mbl (Cell shape-determining protein Mbl), Bacillus subtilis [P39751]

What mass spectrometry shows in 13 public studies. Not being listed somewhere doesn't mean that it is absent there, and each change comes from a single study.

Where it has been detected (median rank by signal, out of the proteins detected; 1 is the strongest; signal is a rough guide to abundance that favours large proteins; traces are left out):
- cultured cells — #180 of 1700 (8 studies, middle half 130 to 220)
- pellicle biofilm — #240 of 2500 (1 study)
- spores — #440 of 1500 (2 studies, 360 to 500)
- spores and germinating cells — #840 of 1500 (1 study)

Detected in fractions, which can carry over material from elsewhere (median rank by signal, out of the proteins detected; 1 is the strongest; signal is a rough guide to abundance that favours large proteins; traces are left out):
- cultured cells, soluble fraction — #210 of 1700 (1 study)
- cultured cells, cytosol — #190 of 1100 (1 study)

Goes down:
- transition phase vs late exponential phase, wild type [Bacillus subtilis 168 cells grown in LB]: 1.7× (n=4)